**MGAL_10B028600, RNA helicase, Mytilus galloprovincialis [A0A8B6HFM6]**

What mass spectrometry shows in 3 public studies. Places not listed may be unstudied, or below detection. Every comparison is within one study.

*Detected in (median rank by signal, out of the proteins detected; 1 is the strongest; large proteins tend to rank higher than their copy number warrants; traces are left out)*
- gill	no. 410 of 3600 (1 study)
- hemocytes	no. 300 of 1100 (1 study)
- oocytes	no. 640 of 2700 (1 study)